**Ppp1r1c – Protein phosphatase 1 regulatory subunit 1C in Mus musculus**

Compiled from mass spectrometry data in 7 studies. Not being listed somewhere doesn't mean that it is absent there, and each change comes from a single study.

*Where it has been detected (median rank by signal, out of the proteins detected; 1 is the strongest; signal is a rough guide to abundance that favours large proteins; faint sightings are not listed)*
- spinal cord; #1900 of 6900 (1 study)
- dorsal root ganglion; #3800 of 8800 (2 studies, 3400 to 4300)
- sciatic nerve; #3500 of 5900 (2 studies, 2000 to 5000)

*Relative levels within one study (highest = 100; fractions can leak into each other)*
- dorsal root ganglion 100, sciatic nerve 13

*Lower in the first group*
- NMDA-induced chemical LTD vs untreated, in primary cortical neurons cultured from E16.5 C57BL/6 mouse embryos: 1.3x (n=4)
- low-pain neuromas vs uninjured intact nerves, in sciatic nerve tissue of adult mice: 1.7x (n=6)
- high-pain neuromas vs uninjured intact nerves, in sciatic nerve tissue of adult mice: 1.7x (n=6)

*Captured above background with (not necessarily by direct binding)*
- Advillin-Cre TurboID vs Cre-negative control, both given biotin water, in streptavidin pull-downs from L3-L5 dorsal root ganglia of adult mice fed biotin water: quantified only in TurboID neurons (n=8)

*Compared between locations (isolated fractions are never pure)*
- dorsal spinal cord vs dorsal root ganglia, in Mus musculus: quantified only in DRG (n=6)